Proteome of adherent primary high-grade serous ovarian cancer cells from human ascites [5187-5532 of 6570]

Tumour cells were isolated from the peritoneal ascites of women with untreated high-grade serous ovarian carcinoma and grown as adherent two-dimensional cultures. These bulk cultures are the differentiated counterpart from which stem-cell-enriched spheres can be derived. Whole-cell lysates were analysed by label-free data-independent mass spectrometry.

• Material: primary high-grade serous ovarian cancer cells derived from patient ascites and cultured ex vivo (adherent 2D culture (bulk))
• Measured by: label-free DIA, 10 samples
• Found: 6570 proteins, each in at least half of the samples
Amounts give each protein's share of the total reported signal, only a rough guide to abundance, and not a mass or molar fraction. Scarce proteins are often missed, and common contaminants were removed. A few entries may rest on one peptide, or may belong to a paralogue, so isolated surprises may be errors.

• PSIP1 – PC4 and SFRS1-interacting protein [13 ppm]
• FCHSD1 – F-BAR and double SH3 domains protein 1 [13 ppm]
• MRPS24 – Small ribosomal subunit protein uS3m [13 ppm]
• MRPL34 – Large ribosomal subunit protein bL34m [13 ppm, found in 9 of 10]
• DERL1 – Derlin-1 [13 ppm, found in 9 of 10]
• INTS15 – Integrator complex subunit 15 [13 ppm]
• ARB2A – Cotranscriptional regulator ARB2A [13 ppm]
• NCOR1 – Nuclear receptor corepressor 1 [13 ppm]
• COMMD8 – COMM domain-containing protein 8 [13 ppm]
• CSF1 – Macrophage colony-stimulating factor 1 [13 ppm]
• PRMT9 – Protein arginine N-methyltransferase 9 [13 ppm]
• FZD7 – Frizzled-7 [13 ppm]
• MRTFB – Myocardin-related transcription factor B [13 ppm]
• UBXN6 – UBX domain-containing protein 6 [13 ppm]
• ACAD10 – Acyl-CoA dehydrogenase family member 10 [13 ppm]
• NHERF2 – Na(+)/H(+) exchange regulatory cofactor NHE-RF2 [13 ppm]
• NLRP2 – NACHT, LRR and PYD domains-containing protein 2 [13 ppm, found in 9 of 10]
• POLG2 – DNA polymerase subunit gamma-2 [13 ppm]
• CNOT11 – CCR4-NOT transcription complex subunit 11 [13 ppm]
• F8A1 – 40-kDa huntingtin-associated protein [13 ppm]
• CCNB1 – G2/mitotic-specific cyclin-B1 [13 ppm]
• RMDN2 – Regulator of microtubule dynamics protein 2 [13 ppm]
• MRPL27 – Large ribosomal subunit protein bL27m [13 ppm]
• TBC1D4 – TBC1 domain family member 4 [13 ppm, found in 8 of 10]
• CDKAL1 – Threonylcarbamoyladenosine tRNA methylthiotransferase [13 ppm]
• SHCBP1 – SHC SH2 domain-binding protein 1 [13 ppm, found in 7 of 10]
• ROR2 – Tyrosine-protein kinase transmembrane receptor ROR2 [13 ppm]
• HSF1 – Heat shock factor protein 1 [13 ppm]
• GALNT6 – Polypeptide N-acetylgalactosaminyltransferase 6 [13 ppm]
• TJAP1 – Tight junction-associated protein 1 [13 ppm]
• CAPN5 – Calpain-5 [13 ppm]
• NHEJ1 – Non-homologous end-joining factor 1 [13 ppm]
• SLC9A6 – Sodium/hydrogen exchanger 6 [13 ppm]
• ATP6V0A2 – V-type proton ATPase 116 kDa subunit a 2 [13 ppm]
• LIMD1 – LIM domain-containing protein 1 [13 ppm]
• PDGFRB – Platelet-derived growth factor receptor beta [13 ppm]
• NCOA4 – Nuclear receptor coactivator 4 [13 ppm]
• KXD1 – KxDL motif-containing protein 1 [13 ppm]
• TMED8 – Protein TMED8 [13 ppm]
• DPM3 – Dolichol-phosphate mannosyltransferase subunit 3 [13 ppm]
• BORCS7 – BLOC-1-related complex subunit 7 [13 ppm]
• GPSM1 – G-protein-signaling modulator 1 [13 ppm, found in 9 of 10]
• HSPB6 – Heat shock protein beta-6 [13 ppm]
• BMPR1B – Bone morphogenetic protein receptor type-1B [13 ppm, found in 6 of 10]
• FAM83G – Protein FAM83G [13 ppm]
• TGFB1I1 – Transforming growth factor beta-1-induced transcript 1 protein [13 ppm]
• PSMB10 – Proteasome subunit beta type-10 [13 ppm]
• UPF3B – Regulator of nonsense transcripts 3B [13 ppm, found in 9 of 10]
• MTMR2 – Phosphatidylinositol-3,5-bisphosphate 3-phosphatase MTMR2 [13 ppm]
• ZNHIT2 – Zinc finger HIT domain-containing protein 2 [13 ppm]
• HPF1 – Histone PARylation factor 1 [13 ppm]
• LDAH – Lipid droplet-associated hydrolase [13 ppm]
• FUCA1 – Tissue alpha-L-fucosidase [13 ppm]
• FUNDC1 – FUN14 domain-containing protein 1 [13 ppm]
• URGCP – Up-regulator of cell proliferation [13 ppm]
• IQGAP3 – Ras GTPase-activating-like protein IQGAP3 [13 ppm, found in 8 of 10]
• AGO2 – Protein argonaute-2 [13 ppm]
• VPS37B – Vacuolar protein sorting-associated protein 37B [13 ppm]
• STS – Steryl-sulfatase [13 ppm]
• BTAF1 – TATA-binding protein-associated factor 172 [13 ppm]
• EFNA5 – Ephrin-A5 [13 ppm]
• SVEP1 – Sushi, von Willebrand factor type A, EGF and pentraxin domain-containing protein 1 [13 ppm]
• COQ5 – 2-methoxy-6-polyprenyl-1,4-benzoquinol methylase, mitochondrial [13 ppm, found in 7 of 10]
• SLU7 – Pre-mRNA-splicing factor SLU7 [13 ppm]
• MOCS3 – Adenylyltransferase and sulfurtransferase MOCS3 [13 ppm]
• CBX8 – Chromobox protein homolog 8 [13 ppm]
• ASCC1 – Activating signal cointegrator 1 complex subunit 1 [13 ppm]
• PLRG1 – Pleiotropic regulator 1 [13 ppm]
• ABLIM3 – Actin-binding LIM protein 3 [13 ppm]
• ZFYVE16 – Zinc finger FYVE domain-containing protein 16 [13 ppm]
• SERPINB7 – Serpin B7 [13 ppm]
• PTPRE – Receptor-type tyrosine-protein phosphatase epsilon [13 ppm, found in 9 of 10]
• C8orf33 – UPF0488 protein C8orf33 [13 ppm]
• STAG2 – Cohesin subunit SA-2 [13 ppm]
• KDM1A – Lysine-specific histone demethylase 1A [13 ppm]
• CUSTOS – Protein CUSTOS [13 ppm]
• FAM120C – Constitutive coactivator of PPAR-gamma-like protein 2 [13 ppm]
• ASAP2 – Arf-GAP with SH3 domain, ANK repeat and PH domain-containing protein 2 [13 ppm]
• CWC27 – Spliceosome-associated protein CWC27 homolog [13 ppm]
• TMEM131 – Transmembrane protein 131 [13 ppm]
• DDHD2 – Triacylglycerol hydrolase DDHD2 [13 ppm, found in 9 of 10]
• SIRPA – Tyrosine-protein phosphatase non-receptor type substrate 1 [13 ppm]
• RBM6 – RNA-binding protein 6 [13 ppm]
• DMAC1 – Distal membrane-arm assembly complex protein 1 [13 ppm, found in 8 of 10]
• OTUD6B – Deubiquitinase OTUD6B [13 ppm]
• NAAA – N-acylethanolamine-hydrolyzing acid amidase [13 ppm]
• IFIT5 – Interferon-induced protein with tetratricopeptide repeats 5 [13 ppm]
• POLD2 – DNA polymerase delta subunit 2 [13 ppm]
• ZFTRAF1 – Zinc finger TRAF-type-containing protein 1 [13 ppm]
• PGS1 – CDP-diacylglycerol--glycerol-3-phosphate 3-phosphatidyltransferase, mitochondrial [13 ppm]
• AP1S2 – AP-1 complex subunit sigma-2 [13 ppm]
• PICK1 – PRKCA-binding protein [13 ppm]
• TELO2 – Telomere length regulation protein TEL2 homolog [13 ppm]
• SMCHD1 – Structural maintenance of chromosomes flexible hinge domain-containing protein 1 [13 ppm]
• RCL1 – RNA 3'-terminal phosphate cyclase-like protein [13 ppm]
• NEGR1 – Neuronal growth regulator 1 [13 ppm, found in 8 of 10]
• PKLR – Pyruvate kinase PKLR [13 ppm]
• INPP4A – Inositol polyphosphate-4-phosphatase type I A [13 ppm]
• HRC – Sarcoplasmic reticulum histidine-rich calcium-binding protein [13 ppm, found in 9 of 10]
• PPIP5K2 – Inositol hexakisphosphate and diphosphoinositol-pentakisphosphate kinase 2 [13 ppm]
• NSMAF – Protein FAN [13 ppm]
• TTC28 – Tetratricopeptide repeat protein 28 [13 ppm]
• NFYA – Nuclear transcription factor Y subunit alpha [13 ppm]
• DYNLT3 – Dynein light chain Tctex-type 3 [13 ppm]
• CARD19 – Caspase recruitment domain-containing protein 19 [13 ppm]
• COQ7 – NADPH-dependent 3-demethoxyubiquinone 3-hydroxylase, mitochondrial [13 ppm]
• AFG2A – ATPase family gene 2 protein homolog A [13 ppm]
• MCAM – Cell surface glycoprotein MUC18 [13 ppm, found in 9 of 10]
• DCLK1 – Serine/threonine-protein kinase DCLK1 [13 ppm]
• UACA – Uveal autoantigen with coiled-coil domains and ankyrin repeats [13 ppm]
• TRIM2 – Tripartite motif-containing protein 2 [13 ppm]
• LPXN – Leupaxin [13 ppm]
• ACSF3 – Malonate--CoA ligase ACSF3, mitochondrial [13 ppm]
• PSTPIP2 – Proline-serine-threonine phosphatase-interacting protein 2 [12 ppm]
• ATG9A – Autophagy-related protein 9A [12 ppm]
• ARHGEF12 – Rho guanine nucleotide exchange factor 12 [12 ppm]
• ABCC5 – ATP-binding cassette sub-family C member 5 [12 ppm]
• FCF1 – rRNA-processing protein FCF1 homolog [12 ppm, found in 9 of 10]
• SLC33A1 – Acetyl-coenzyme A transporter 1 [12 ppm]
• NFKB2 – Nuclear factor NF-kappa-B p100 subunit [12 ppm]
• NCBP2AS2 – Protein NCBP2AS2 [12 ppm]
• KANK2 – KN motif and ankyrin repeat domain-containing protein 2 [12 ppm]
• PPWD1 – Peptidylprolyl isomerase domain and WD repeat-containing protein 1 [12 ppm]
• CWC22 – Pre-mRNA-splicing factor CWC22 homolog [12 ppm]
• PABPC1L – Polyadenylate-binding protein 1-like [12 ppm]
• PI4KB – Phosphatidylinositol 4-kinase beta [12 ppm]
• TLK2 – Serine/threonine-protein kinase tousled-like 2 [12 ppm]
• CA9 – Carbonic anhydrase 9 [12 ppm, found in 7 of 10]
• MTIF3 – Translation initiation factor IF-3, mitochondrial [12 ppm]
• PPP1R21 – Protein phosphatase 1 regulatory subunit 21 [12 ppm]
• TMEM87B – Transmembrane protein 87B [12 ppm]
• LRRC8E – Volume-regulated anion channel subunit LRRC8E [12 ppm]
• WDR70 – WD repeat-containing protein 70 [12 ppm]
• CHST3 – Carbohydrate sulfotransferase 3 [12 ppm]
• SFXN2 – Sideroflexin-2 [12 ppm, found in 9 of 10]
• CAND2 – Cullin-associated NEDD8-dissociated protein 2 [12 ppm, found in 9 of 10]
• PLEKHA2 – Pleckstrin homology domain-containing family A member 2 [12 ppm]
• SIRT3 – NAD-dependent protein deacetylase sirtuin-3, mitochondrial [12 ppm]
• SLITRK4 – SLIT and NTRK-like protein 4 [12 ppm]
• ADCK1 – AarF domain-containing protein kinase 1 [12 ppm, found in 8 of 10]
• PTGDS – Prostaglandin-H2 D-isomerase [12 ppm, found in 9 of 10]
• CEP44 – Centrosomal protein of 44 kDa [12 ppm]
• STAT5B – Signal transducer and activator of transcription 5B [12 ppm]
• USP28 – Ubiquitin carboxyl-terminal hydrolase 28 [12 ppm]
• MICU1 – Calcium uptake protein 1, mitochondrial [12 ppm]
• ZFAND6 – AN1-type zinc finger protein 6 [12 ppm]
• PHIP – PH-interacting protein [12 ppm]
• RGS10 – Regulator of G-protein signaling 10 [12 ppm]
• NAF1 – H/ACA ribonucleoprotein complex non-core subunit NAF1 [12 ppm]
• BAIAP2L1 – BAR/IMD domain-containing adapter protein 2-like 1 [12 ppm]
• AKAP17A – A-kinase anchor protein 17A [12 ppm]
• LGALSL – Galectin-related protein [12 ppm]
• ABCB8 – Mitochondrial potassium channel ATP-binding subunit [12 ppm, found in 8 of 10]
• MAPK8 – Mitogen-activated protein kinase 8 [12 ppm, found in 9 of 10]
• NUMBL – Numb-like protein [12 ppm]
• VEZF1 – Vascular endothelial zinc finger 1 [12 ppm]
• CLEC11A – C-type lectin domain family 11 member A [12 ppm]
• ENPP4 – Bis(5'-adenosyl)-triphosphatase ENPP4 [12 ppm]
• ARIH1 – E3 ubiquitin-protein ligase ARIH1 [12 ppm]
• ASPSCR1 – Tether containing UBX domain for GLUT4 [12 ppm]
• TRABD – TraB domain-containing protein [12 ppm]
• PTPRJ – Receptor-type tyrosine-protein phosphatase eta [12 ppm]
• ARIH2 – E3 ubiquitin-protein ligase ARIH2 [12 ppm]
• ZMYND11 – Zinc finger MYND domain-containing protein 11 [12 ppm, found in 9 of 10]
• GPN1 – GPN-loop GTPase 1 [12 ppm]
• DUSP11 – RNA/RNP complex-1-interacting phosphatase [12 ppm]
• TATDN3 – Deoxyribonuclease TATDN3 [12 ppm, found in 9 of 10]
• UBASH3B – Ubiquitin-associated and SH3 domain-containing protein B [12 ppm]
• IL1RAP – Interleukin-1 receptor accessory protein [12 ppm, found in 9 of 10]
• PIEZO1 – Piezo-type mechanosensitive ion channel component 1 [12 ppm]
• NRP2 – Neuropilin-2 [12 ppm]
• TNFAIP8L3 – Tumor necrosis factor alpha-induced protein 8-like protein 3 [12 ppm]
• AHCYL2 – Adenosylhomocysteinase 3 [12 ppm, found in 7 of 10]
• PROS1 – Vitamin K-dependent protein S [12 ppm, found in 7 of 10]
• RCC1L – RCC1-like G exchanging factor-like protein [12 ppm]
• ZNF398 – Zinc finger protein 398 [12 ppm]
• FAM120B – Constitutive coactivator of peroxisome proliferator-activated receptor gamma [12 ppm]
• CYP1B1 – Cytochrome P450 1B1 [12 ppm]
• HAX1 – HCLS1-associated protein X-1 [12 ppm]
• NMRAL1 – NmrA-like family domain-containing protein 1 [12 ppm, found in 7 of 10]
• SRFBP1 – Serum response factor-binding protein 1 [12 ppm, found in 7 of 10]
• CDH6 – Cadherin-6 [12 ppm]
• GPC1 – Glypican-1 [12 ppm]
• PPP2R5A – Serine/threonine-protein phosphatase 2A 56 kDa regulatory subunit alpha isoform [12 ppm]
• PRCC – Proline-rich protein PRCC [12 ppm]
• NFASC – Neurofascin [12 ppm]
• SLC35E1 – Solute carrier family 35 member E1 [12 ppm]
• SPHK2 – Sphingosine kinase 2 [12 ppm]
• PBLD – Phenazine biosynthesis-like domain-containing protein [12 ppm]
• PRR14 – Proline-rich protein 14 [12 ppm]
• SLC20A1 – Sodium-dependent phosphate transporter 1 [12 ppm]
• KCTD5 – BTB/POZ domain-containing protein KCTD5 [12 ppm]
• DCAF5 – DDB1- and CUL4-associated factor 5 [12 ppm]
• RNLS – Renalase [12 ppm, found in 5 of 10]
• RUSF1 – RUS family member 1 [12 ppm]
• TTC19 – Tetratricopeptide repeat protein 19, mitochondrial [12 ppm]
• PIK3CD – Phosphatidylinositol 4,5-bisphosphate 3-kinase catalytic subunit delta isoform [12 ppm]
• PRC1 – Protein regulator of cytokinesis 1 [12 ppm, found in 9 of 10]
• FHIP2B – FHF complex subunit HOOK-interacting protein 2B [12 ppm]
• RND3 – Rho-related GTP-binding protein RhoE [12 ppm]
• PECR – Peroxisomal trans-2-enoyl-CoA reductase [12 ppm]
• C8orf82 – UPF0598 protein C8orf82 [12 ppm]
• MAP7 – Ensconsin [12 ppm]
• BPTF – Nucleosome-remodeling factor subunit BPTF [12 ppm]
• CTCF – Transcriptional repressor CTCF [12 ppm]
• ACTA1 – Actin, alpha skeletal muscle [12 ppm, found in 7 of 10]
• DPY19L3 – Protein C-mannosyl-transferase DPY19L3 [12 ppm]
• MLKL – Mixed lineage kinase domain-like protein [12 ppm]
• GFM2 – Ribosome-releasing factor 2, mitochondrial [12 ppm]
• FCHO2 – F-BAR domain only protein 2 [12 ppm]
• NCAPH – Condensin complex subunit 2 [12 ppm, found in 8 of 10]
• IRF2BP2 – Interferon regulatory factor 2-binding protein 2 [12 ppm]
• RNF25 – E3 ubiquitin-protein ligase RNF25 [12 ppm]
• ORMDL3 – ORM1-like protein 3 [12 ppm]
• POLR3C – DNA-directed RNA polymerase III subunit RPC3 [12 ppm]
• UBXN8 – UBX domain-containing protein 8 [12 ppm]
• OTULIN – Ubiquitin thioesterase otulin [12 ppm, found in 9 of 10]
• ARHGAP5 – Rho GTPase-activating protein 5 [12 ppm]
• REL – Proto-oncogene c-Rel [12 ppm]
• MTRF1 – Peptide chain release factor 1, mitochondrial [12 ppm]
• GPKOW – G-patch domain and KOW motifs-containing protein [12 ppm]
• TARBP2 – RISC-loading complex subunit TARBP2 [12 ppm]
• LACC1 – Purine nucleoside phosphorylase LACC1 [12 ppm]
• USP34 – Ubiquitin carboxyl-terminal hydrolase 34 [12 ppm]
• NDST1 – Bifunctional heparan sulfate N-deacetylase/N-sulfotransferase 1 [12 ppm]
• WNT5A – Protein Wnt-5a [12 ppm]
• S100A8 – Protein S100-A8 [12 ppm, found in 6 of 10]
• ADGRL2 – Adhesion G protein-coupled receptor L2 [12 ppm]
• PKHD1L1 – Fibrocystin-L [12 ppm]
• PIK3R1 – Phosphatidylinositol 3-kinase regulatory subunit alpha [12 ppm]
• PBRM1 – Protein polybromo-1 [12 ppm]
• TTC38 – Tetratricopeptide repeat protein 38 [12 ppm]
• INPP1 – Inositol polyphosphate 1-phosphatase [12 ppm]
• GMPR2 – GMP reductase 2 [12 ppm]
• WTAP – Pre-mRNA-splicing regulator WTAP [12 ppm]
• GMIP – GEM-interacting protein [12 ppm]
• FAHD2B – Oxaloacetate tautomerase FAHD2B, mitochondrial [12 ppm, found in 7 of 10]
• RINT1 – RAD50-interacting protein 1 [12 ppm]
• AP1G2 – AP-1 complex subunit gamma-like 2 [12 ppm, found in 9 of 10]
• RBM7 – RNA-binding protein 7 [12 ppm]
• NDUFAF5 – Arginine-hydroxylase NDUFAF5, mitochondrial [12 ppm]
• M6PR – Cation-dependent mannose-6-phosphate receptor [12 ppm]
• TRIM56 – E3 ubiquitin-protein ligase TRIM56 [12 ppm]
• PPP2R1B – Serine/threonine-protein phosphatase 2A 65 kDa regulatory subunit A beta isoform [12 ppm]
• POLR2D – DNA-directed RNA polymerase II subunit RPB4 [12 ppm]
• ANTXR2 – Anthrax toxin receptor 2 [12 ppm]
• PANX1 – Pannexin-1 [12 ppm]
• MLST8 – Target of rapamycin complex subunit LST8 [12 ppm]
• NARS2 – Asparaginyl-tRNA synthetase [12 ppm]
• ZC3H7A – Zinc finger CCCH domain-containing protein 7A [12 ppm]
• AP3M2 – AP-3 complex subunit mu-2 [12 ppm]
• MPHOSPH6 – M-phase phosphoprotein 6 [12 ppm]
• NCAPG – Condensin complex subunit 3 [12 ppm, found in 8 of 10]
• WDR45 – WD repeat domain phosphoinositide-interacting protein 4 [12 ppm, found in 9 of 10]
• HLA-E – HLA class I histocompatibility antigen, alpha chain E [12 ppm]
• ULK3 – Serine/threonine-protein kinase ULK3 [12 ppm]
• COL4A5 – Collagen alpha-5(IV) chain [12 ppm]
• WDR59 – GATOR2 complex protein WDR59 [12 ppm]
• SLC30A5 – Proton-coupled zinc antiporter SLC30A5 [12 ppm]
• TAF6 – Transcription initiation factor TFIID subunit 6 [12 ppm]
• MED10 – Mediator of RNA polymerase II transcription subunit 10 [12 ppm, found in 9 of 10]
• RSF1 – Remodeling and spacing factor 1 [12 ppm]
• GATAD2A – Transcriptional repressor p66-alpha [12 ppm]
• STX6 – Syntaxin-6 [12 ppm]
• UBE2C – Ubiquitin-conjugating enzyme E2 C [12 ppm, found in 7 of 10]
• LTBP3 – Latent-transforming growth factor beta-binding protein 3 [12 ppm]
• EEFSEC – Selenocysteine-specific elongation factor [11 ppm]
• TTC9C – Tetratricopeptide repeat protein 9C [11 ppm]
• CYBRD1 – Plasma membrane ascorbate-dependent reductase CYBRD1 [11 ppm]
• SRGAP1 – SLIT-ROBO Rho GTPase-activating protein 1 [11 ppm, found in 9 of 10]
• KIRREL1 – Kin of IRRE-like protein 1 [11 ppm]
• TLE3 – Transducin-like enhancer protein 3 [11 ppm]
• TMOD2 – Tropomodulin-2 [11 ppm]
• PRIM2 – DNA primase large subunit [11 ppm]
• RACGAP1 – Rac GTPase-activating protein 1 [11 ppm, found in 9 of 10]
• MTX3 – Metaxin-3 [11 ppm]
• VAMP4 – Vesicle-associated membrane protein 4 [11 ppm]
• SULT1A2 – Sulfotransferase 1A2 [11 ppm, found in 7 of 10]
• NUDT15 – Nucleotide triphosphate diphosphatase NUDT15 [11 ppm, found in 9 of 10]
• SULT1E1 – Sulfotransferase 1E1 [11 ppm, found in 9 of 10]
• POGZ – Pogo transposable element with ZNF domain [11 ppm]
• SUZ12 – Polycomb protein SUZ12 [11 ppm]
• ANAPC5 – Anaphase-promoting complex subunit 5 [11 ppm]
• UEVLD – Ubiquitin-conjugating enzyme E2 variant 3 [11 ppm]
• GTF3C2 – General transcription factor 3C polypeptide 2 [11 ppm]
• ENOSF1 – Mitochondrial enolase superfamily member 1 [11 ppm]
• ZNG1F/ZNG1C/ZNG1E/… – Zinc-regulated GTPase metalloprotein activator 1F [11 ppm, found in 8 of 10]
• ATF7IP – Activating transcription factor 7-interacting protein 1 [11 ppm]
• CNNM3 – Metal transporter CNNM3 [11 ppm, found in 8 of 10]
• USP25 – Ubiquitin carboxyl-terminal hydrolase 25 [11 ppm]
• DHX40 – Probable ATP-dependent RNA helicase DHX40 [11 ppm]
• TRADD – Tumor necrosis factor receptor type 1-associated DEATH domain protein [11 ppm]
• CCNDBP1 – Cyclin-D1-binding protein 1 [11 ppm]
• CUTC – Copper homeostasis protein cutC homolog [11 ppm]
• CCDC9 – Coiled-coil domain-containing protein 9 [11 ppm]
• DLGAP5 – Disks large-associated protein 5 [11 ppm, found in 7 of 10]
• SLC4A7 – Sodium bicarbonate cotransporter 3 [11 ppm]
• GALNT4 – Polypeptide N-acetylgalactosaminyltransferase 4 [11 ppm]
• COA7 – Cytochrome c oxidase assembly factor 7 [11 ppm]
• PCK1 – Phosphoenolpyruvate carboxykinase, cytosolic [GTP] [11 ppm]
• SP110 – Sp110 nuclear body protein [11 ppm]
• SUGP1 – SURP and G-patch domain-containing protein 1 [11 ppm]
• NFKBIE – NF-kappa-B inhibitor epsilon [11 ppm, found in 8 of 10]
• POLR1E – DNA-directed RNA polymerase I subunit RPA49 [11 ppm, found in 9 of 10]
• AGO1 – Protein argonaute-1 [11 ppm, found in 6 of 10]
• TBC1D8B – TBC1 domain family member 8B [11 ppm]
• PCIF1 – mRNA (2'-O-methyladenosine-N(6)-)-methyltransferase [11 ppm]
• IP6K1 – Inositol hexakisphosphate kinase 1 [11 ppm]
• CCDC102B – Coiled-coil domain-containing protein 102B [11 ppm, found in 9 of 10]
• ARHGEF40 – Rho guanine nucleotide exchange factor 40 [11 ppm]
• ANK3 – Ankyrin-3 [11 ppm]
• OGFRL1 – Opioid growth factor receptor-like protein 1 [11 ppm]
• MAP3K4 – Mitogen-activated protein kinase kinase kinase 4 [11 ppm]
• NKIRAS2 – NF-kappa-B inhibitor-interacting Ras-like protein 2 [11 ppm]
• CERCAM – Inactive glycosyltransferase 25 family member 3 [11 ppm]
• DPYSL4 – Dihydropyrimidinase-related protein 4 [11 ppm, found in 9 of 10]
• TTI2 – TELO2-interacting protein 2 [11 ppm]
• CHD3 – Chromodomain-helicase-DNA-binding protein 3 [11 ppm]
• VCAN – Versican core protein [11 ppm]
• RFC3 – Replication factor C subunit 3 [11 ppm]
• SMG8 – Nonsense-mediated mRNA decay factor SMG8 [11 ppm]
• PPDPF – Pancreatic progenitor cell differentiation and proliferation factor [11 ppm]
• SMAD5 – Mothers against decapentaplegic homolog 5 [11 ppm]
• DNAJC25 – DnaJ homolog subfamily C member 25 [11 ppm]
• ENTR1 – Endosome-associated-trafficking regulator 1 [11 ppm]
• CHST12 – Carbohydrate sulfotransferase 12 [11 ppm]
• NF1 – Neurofibromin [11 ppm]
• TUBGCP6 – Gamma-tubulin complex component 6 [11 ppm]
• CFDP1 – Craniofacial development protein 1 [11 ppm]
• POMK – Protein O-mannose kinase [11 ppm]
• RHBDF2 – Inactive rhomboid protein 2 [11 ppm]
• OSGEPL1 – tRNA N6-adenosine threonylcarbamoyltransferase, mitochondrial [11 ppm, found in 7 of 10]
• VIRMA – Protein virilizer homolog [11 ppm]
• RPL22L1 – Ribosomal protein eL22-like [11 ppm, found in 8 of 10]
• PPP6R2 – Serine/threonine-protein phosphatase 6 regulatory subunit 2 [11 ppm]
• HECTD3 – E3 ubiquitin-protein ligase HECTD3 [11 ppm]
• KRI1 – Protein KRI1 homolog [11 ppm]
• HMG20A – High mobility group protein 20A [11 ppm]
• OSBPL10 – Oxysterol-binding protein-related protein 10 [11 ppm]
• CCDC12 – Coiled-coil domain-containing protein 12 [11 ppm]
• YIPF6 – Protein YIPF6 [11 ppm]
• GCC2 – GRIP and coiled-coil domain-containing protein 2 [11 ppm]
• SNAI3 – Zinc finger protein SNAI3 [11 ppm]
• UPK1B – Uroplakin-1b [11 ppm, found in 6 of 10]
• VMP1 – Vacuole membrane protein 1 [11 ppm]
• PLD2 – Phospholipase D2 [11 ppm]